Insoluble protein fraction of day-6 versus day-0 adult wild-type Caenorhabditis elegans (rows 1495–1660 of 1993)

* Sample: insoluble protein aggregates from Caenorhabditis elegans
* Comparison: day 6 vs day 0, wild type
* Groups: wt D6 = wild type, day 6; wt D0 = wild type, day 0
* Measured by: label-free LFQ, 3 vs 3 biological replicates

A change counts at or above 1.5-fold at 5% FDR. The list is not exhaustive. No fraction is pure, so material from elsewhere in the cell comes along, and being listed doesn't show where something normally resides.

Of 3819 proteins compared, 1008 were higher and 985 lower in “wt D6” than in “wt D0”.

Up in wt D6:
* mat-3 (Cell division cycle protein 23 homolog); 1.8-fold, 3/3 agree
* ver-3 (Tyrosine-protein kinase receptor ver-3); 1.8-fold, 3/3 agree
* CELE_Y119D3B.12 (LUC7 related splicing factor homolog); 1.8-fold, 3/3 agree
* hid-1 (HID-1); 1.8-fold, 3/3 agree
* CELE_Y54E2A.4 (Activating signal cointegrator 1 complex subunit 3); 1.8-fold, 3/3 agree
* snr-7 (Probable small nuclear ribonucleoprotein G); 1.8-fold, 3/3 agree
* hrpl-1 (RRM domain-containing protein); 1.8-fold, 3/3 agree
* anp-1 (Aminopeptidase); 1.8-fold, 3/3 agree
* lsm-3 (U6 snRNA-associated Sm-like protein LSm3); 1.8-fold, 2/2 agree
* pezo-1 (Piezo-type mechanosensitive ion channel component 1); 1.8-fold, 3/3 agree
* rme-2 (EGF-like domain-containing protein); 1.8-fold, 3/3 agree
* snx-17 (Sorting nexin-17 homolog); 1.8-fold, 3/3 agree
* klc-2 (Kinesin light chain); 1.8-fold, 3/3 agree
* CELE_Y47G6A.15 (DUF148 domain-containing protein); 1.8-fold, 3/3 agree
* ppm-1.d (PPM-type phosphatase domain-containing protein); 1.8-fold, 3/3 agree
* inx-5 (Innexin-5); 1.8-fold, 3/3 agree
* ttb-1 (Transcription initiation factor IIB); 1.8-fold, 2/2 agree
* rad-51 (DNA repair protein RAD51 homolog); 1.8-fold, 3/3 agree
* CELE_Y53G8B.2 (Acyltransferase); 1.8-fold, 3/3 agree
* acs-4 (long-chain-fatty-acid--CoA ligase); 1.8-fold, 3/3 agree
* col-138 (Nematode cuticle collagen N-terminal domain-containing protein); 1.8-fold, 3/3 agree
* cst-1 (Serine/threonine-protein kinase cst-1); 1.8-fold, 3/3 agree
* gna-1 (Glucosamine 6-phosphate N-acetyltransferase); 1.8-fold, 3/3 agree
* mtm-1 (Phosphatidylinositol-3,5-bisphosphate 3-phosphatase mtm-1); 1.8-fold, 3/3 agree
* ints-7 (Integrator complex subunit 7); 1.8-fold, 3/3 agree
* Y57G11C.3 (Putative 6-phosphogluconolactonase); 1.8-fold, 3/3 agree
* gex-3 (Membrane-associated protein gex-3); 1.8-fold, 3/3 agree
* ints-8 (INTegrator complex Subunit homolog); 1.8-fold, 3/3 agree
* CELE_H35B03.1 (START domain-containing protein); 1.8-fold, 3/3 agree
* F37H8.5 (GILT-like protein F37H8.5); 1.8-fold, 3/3 agree
* drh-1 (Dicer-related helicase); 1.8-fold, 3/3 agree
* cir-1 (CBF1-interacting co-repressor CIR N-terminal domain-containing protein); 1.8-fold, 3/3 agree
* sftb-2 (PSP proline-rich domain-containing protein); 1.8-fold, 3/3 agree
* tsg-101 (Tumor susceptibility gene 101 protein); 1.8-fold, 3/3 agree
* npp-27 (C3HC-type domain-containing protein); 1.8-fold, 3/3 agree
* rap-2 (small monomeric GTPase); 1.8-fold, 3/3 agree
* ttc-17 (TPR_REGION domain-containing protein); 1.8-fold, 3/3 agree
* hgap-1 (Rap-GAP domain-containing protein); 1.8-fold, 3/3 agree
* tat-5 (Probable phospholipid-transporting ATPase tat-5); 1.8-fold, 3/3 agree
* T19C3.5 (Uncharacterized protein T19C3.5); 1.8-fold, 3/3 agree
* C01G5.5 (NADP-dependent oxidoreductase domain-containing protein); 1.8-fold, 3/3 agree
* snfc-5 (SWI/SNF Subunit INI1 DNA binding domain-containing protein); 1.8-fold, 3/3 agree
* nrd-1 (CID domain-containing protein); 1.8-fold, 3/3 agree
* erh-1 (Enhancer of rudimentary homolog); 1.8-fold, 2/2 agree
* rho-1 (Ras-like GTP-binding protein rhoA); 1.8-fold, 3/3 agree
* rsd-2 (RSD-2 domain-containing protein); 1.8-fold, 3/3 agree
* rpb-2 (DNA-directed RNA polymerase II subunit RPB2); 1.8-fold, 3/3 agree
* let-805 (Fibronectin type-III domain-containing protein); 1.8-fold, 3/3 agree
* CELE_R09H10.5 (EGF-like domain-containing protein); 1.8-fold, 3/3 agree
* C26E6.12 (OBG-type G domain-containing protein); 1.8-fold, 2/2 agree
* pept-2 (Peptide transporter family 2); 1.8-fold, 3/3 agree
* F36D4.5 (Desumoylating isopeptidase 1 homolog); 1.8-fold, 3/3 agree
* CELE_W05H9.2 (Dynein heavy chain 7, axonemal); 1.8-fold, 2/2 agree
* F22B5.10 (Calcium load-activated calcium channel homolog); 1.8-fold, 3/3 agree
* jmjc-1 (Bifunctional lysine-specific demethylase and histidyl-hydroxylase NO66); 1.8-fold, 3/3 agree
* ego-2 (BRO1 domain-containing protein); 1.8-fold, 3/3 agree
* hrpu-2 (RRM domain-containing protein); 1.7-fold, 3/3 agree
* imb-2 (Importin N-terminal domain-containing protein); 1.7-fold, 3/3 agree
* CELE_F53H1.4 (PHD-type domain-containing protein); 1.7-fold, 3/3 agree
* unc-119 (Protein unc-119); 1.7-fold, 2/2 agree
* nspg-9 (DUF19 domain-containing protein); 1.7-fold, 3/3 agree
* CELE_R05D11.9 (Sphingomyelin phosphodiesterase 4); 1.7-fold, 3/3 agree
* cids-1 (CID domain-containing protein 1); 1.7-fold, 3/3 agree
* hum-5 (Myosin IA); 1.7-fold, 3/3 agree
* cdk-7 (Cyclin-dependent kinase 7); 1.7-fold, 3/3 agree
* psf-3 (DNA replication complex GINS protein PSF3); 1.7-fold, 3/3 agree
* srp-6 (Serine or cysteine protease inhibitor); 1.7-fold, 3/3 agree
* fnci-1 (FANCI helical domain-containing protein); 1.7-fold, 3/3 agree
* hrpc-1 (RRM domain-containing protein); 1.7-fold, 3/3 agree
* mlc-5 (Myosin-2 essential light chain); 1.7-fold, 3/3 agree
* him-1 (Structural maintenance of chromosomes protein 1); 1.7-fold, 3/3 agree
* zyx-1 (Zyxin); 1.7-fold, 3/3 agree
* aakg-1 (CBS domain-containing protein); 1.7-fold, 3/3 agree
* mboa-3 (Lysophospholipid acyltransferase); 1.7-fold, 2/2 agree
* ced-7 (ABC transporter ced-7); 1.7-fold, 3/3 agree
* ttr-14 (Transthyretin-like family protein); 1.7-fold, 3/3 agree
* PRL-1; 1.7-fold, 3/3 agree
* CELE_H34I24.2 (CUB domain-containing protein); 1.7-fold, 3/3 agree
* sqst-2 (ZZ-type domain-containing protein); 1.7-fold, 3/3 agree
* akt-1 (Serine/threonine-protein kinase akt-1); 1.7-fold, 3/3 agree
* pigs-1 (GPI transamidase component PIG-S); 1.7-fold, 3/3 agree
* lin-61 (Protein lin-61); 1.7-fold, 3/3 agree
* CELE_F02E9.10 (WD_REPEATS_REGION domain-containing protein); 1.7-fold, 3/3 agree

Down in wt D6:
* CELE_F21C10.10 (3-hydroxyacyl-CoA dehydrogenase NAD binding domain-containing protein); 1.7-fold, 3/3 agree
* myo-2 (Myosin-2); 1.7-fold, 3/3 agree
* F44E2.8 (Uncharacterized protein F44E2.8); 1.7-fold, 3/3 agree
* cps-6 (Endonuclease G, mitochondrial); 1.7-fold, 3/3 agree
* rps-15a (Ribosomal Protein, Small subunit); 1.7-fold, 3/3 agree
* tsn-1 (Staphylococcal nuclease domain-containing protein 1); 1.7-fold, 3/3 agree
* pps-1 (Bifunctional 3'-phosphoadenosine 5'-phosphosulfate synthase pps-1); 1.7-fold, 3/3 agree
* CELE_R04F11.2 (ATP synthase F(0) complex subunit e, mitochondrial); 1.7-fold, 3/3 agree
* cey-2 (CSD domain-containing protein); 1.7-fold, 3/3 agree
* cct-5 (T-complex protein 1 subunit epsilon); 1.7-fold, 3/3 agree
* alh-6 (Multifunctional fusion protein); 1.7-fold, 3/3 agree
* CELE_Y37E11B.5 (tRNA-dihydrouridine(47) synthase); 1.7-fold, 3/3 agree
* phb-2 (Mitochondrial prohibitin complex protein 2); 1.7-fold, 3/3 agree
* cope-1 (Coatomer subunit epsilon); 1.7-fold, 3/3 agree
* CELE_T06E6.1 (WD repeat-containing protein 74); 1.7-fold, 3/3 agree
* F26H9.5 (Probable phosphoserine aminotransferase); 1.7-fold, 3/3 agree
* iffb-1 (Eukaryotic translation initiation factor 5B); 1.7-fold, 3/3 agree
* rml-1 (UTP--glucose-1-phosphate uridylyltransferase); 1.7-fold, 3/3 agree
* mex-5 (Zinc finger protein mex-5); 1.7-fold, 3/3 agree
* disl-2 (DIS3-like exonuclease 2); 1.7-fold, 3/3 agree
* rpl-19 (Large ribosomal subunit protein eL19); 1.7-fold, 3/3 agree
* upp-1 (Uridine and thymidine phosphorylase); 1.7-fold, 3/3 agree
* rpl-15 (Large ribosomal subunit protein eL15); 1.7-fold, 3/3 agree
* CELE_F13D12.5 (Transmembrane protein); 1.7-fold, 3/3 agree
* acs-13 (Long-chain-fatty-acid--CoA ligase); 1.7-fold, 3/3 agree
* rps-17 (Small ribosomal subunit protein eS17); 1.7-fold, 3/3 agree
* dhs-3 (Protein dhs-3); 1.7-fold, 3/3 agree
* C07D8.6 (NADP-dependent oxidoreductase domain-containing protein); 1.7-fold, 3/3 agree
* CELE_Y53G8AR.8 (ATP synthase subunit s-like protein); 1.7-fold, 3/3 agree
* AC3.5 (Aminopeptidase-like protein AC3.5); 1.7-fold, 3/3 agree
* cth-2 (Putative cystathionine gamma-lyase 2); 1.7-fold, 3/3 agree
* rmd-1 (Regulator of microtubule dynamics protein 1); 1.7-fold, 2/2 agree
* mrpl-46 (Large ribosomal subunit protein mL46); 1.7-fold, 3/3 agree
* C23G10.2 (RutC family protein C23G10.2); 1.7-fold, 3/3 agree
* imb-3 (Importin N-terminal domain-containing protein); 1.7-fold, 3/3 agree
* hsp-3 (Heat shock 70 kDa protein C); 1.7-fold, 3/3 agree
* mrpl-24 (Large ribosomal subunit protein uL24m); 1.7-fold, 3/3 agree
* mex-6 (Zinc finger protein mex-6); 1.7-fold, 2/2 agree
* sahd-1 (Deoxynucleoside triphosphate triphosphohydrolase sahd-1); 1.7-fold, 3/3 agree
* C56G2.3 (Uncharacterized protein C56G2.3); 1.7-fold, 2/2 agree
* gly-3 (Polypeptide N-acetylgalactosaminyltransferase 3); 1.7-fold, 3/3 agree
* hpo-35 (PB1 domain-containing protein); 1.7-fold, 3/3 agree
* rpl-23 (Large ribosomal subunit protein uL14); 1.7-fold, 3/3 agree
* mlc-3 (Myosin, essential light chain); 1.7-fold, 3/3 agree
* nkb-1 (Sodium/potassium-transporting ATPase subunit beta-1); 1.7-fold, 3/3 agree
* aakb-1 (5'-AMP-activated protein kinase subunit beta-1); 1.7-fold, 2/2 agree
* T09A5.5 (Uncharacterized protein T09A5.5); 1.7-fold, 3/3 agree
* lonp-1 (Lon protease homolog, mitochondrial); 1.7-fold, 3/3 agree
* pct-1 (Cyclin-dependent kinase 17); 1.7-fold, 3/3 agree
* F52B11.2 (Probable phosphomannomutase); 1.7-fold, 3/3 agree
* upb-1 (Beta-ureidopropionase); 1.7-fold, 3/3 agree
* C11D2.4 (Queuosine 5'-phosphate N-glycosylase/hydrolase); 1.7-fold, 3/3 agree
* fars-2 (phenylalanine--tRNA ligase); 1.7-fold, 3/3 agree
* T26C12.1 (2-hydroxyacyl-CoA lyase 2); 1.6-fold, 3/3 agree
* mrpl-30 (39S ribosomal protein L30, mitochondrial); 1.6-fold, 3/3 agree
* rpl-28 (Large ribosomal subunit protein eL28); 1.6-fold, 3/3 agree
* mrps-34 (Mitochondrial Ribosomal Protein, Small); 1.6-fold, 3/3 agree
* gst-1 (Glutathione S-transferase P); 1.6-fold, 3/3 agree
* suox-1 (sulfite oxidase); 1.6-fold, 3/3 agree
* mrpl-17 (Large ribosomal subunit protein bL17m); 1.6-fold, 3/3 agree
* eif-3.D (Eukaryotic translation initiation factor 3 subunit D); 1.6-fold, 3/3 agree
* cct-6 (T-complex protein 1 subunit zeta); 1.6-fold, 3/3 agree
* acl-1 (Putative 1-acyl-sn-glycerol-3-phosphate acyltransferase acl-1); 1.6-fold, 3/3 agree
* CELE_T02H6.1 (WD_REPEATS_REGION domain-containing protein); 1.6-fold, 3/3 agree
* CELE_Y23H5B.5 (U3 small nucleolar RNA-associated protein 15 homolog); 1.6-fold, 3/3 agree
* C49A9.2 (Telo_bind domain-containing protein); 1.6-fold, 3/3 agree
* B0511.6 (ATP-dependent RNA helicase); 1.6-fold, 3/3 agree
* rps-23 (Small ribosomal subunit protein uS12); 1.6-fold, 3/3 agree
* grd-10 (Ground-like domain-containing protein); 1.6-fold, 3/3 agree
* iff-1 (Eukaryotic translation initiation factor 5A-1); 1.6-fold, 3/3 agree
* rpl-26 (Large ribosomal subunit protein uL24); 1.6-fold, 3/3 agree
* ugt-58 (Putative UDP-glucuronosyltransferase ugt-58); 1.6-fold, 3/3 agree
* CELE_F48E8.3 (fumarate reductase (NADH)); 1.6-fold, 3/3 agree
* pfn-2 (Profilin-2); 1.6-fold, 3/3 agree
* ego-1 (RNA-directed RNA polymerase); 1.6-fold, 3/3 agree
* ubc-20 (UBC core domain-containing protein); 1.6-fold, 3/3 agree
* nog-1 (Nucleolar GTP-binding protein 1); 1.6-fold, 3/3 agree
* gly-7 (Probable N-acetylgalactosaminyltransferase 7); 1.6-fold, 3/3 agree
* CELE_Y65B4A.8 (Cytidyltransferase-like domain-containing protein); 1.6-fold, 3/3 agree
* emb-8 (NADPH--cytochrome P450 reductase); 1.6-fold, 3/3 agree
* nol-16 (Nucleolar protein 16); 1.6-fold, 3/3 agree
* CELE_F31D4.2 (Sugar phosphate phosphatase); 1.6-fold, 3/3 agree
* eif-3.H (Eukaryotic translation initiation factor 3 subunit H); 1.6-fold, 3/3 agree